Title: Oxidant-induced cell-cycle arrest protein 5 (OCA5) in Saccharomyces cerevisiae

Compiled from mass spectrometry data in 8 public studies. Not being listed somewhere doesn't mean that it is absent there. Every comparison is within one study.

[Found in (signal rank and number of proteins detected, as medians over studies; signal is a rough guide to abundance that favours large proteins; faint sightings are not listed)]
- cultured cells | #2500 of 4400 (5 studies, 1800 to 2800)

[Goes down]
- PAN3 deletion vs wild type [Saccharomyces cerevisiae cells]: 2× (n=4)

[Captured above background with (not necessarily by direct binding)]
- His-Hsc82 pull-down vs untagged strain pull-down [cobalt-affinity pull-downs from UV-irradiated Saccharomyces cerevisiae W303 cells]: 3.4× (n=3)

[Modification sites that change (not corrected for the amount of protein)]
- S535 phosphorylation (P38738): rapamycin for 1 h vs untreated, in npr1 deletion cells [Saccharomyces cerevisiae cells grown in synthetic dextrose complete medium]: 1.6× higher (n=3)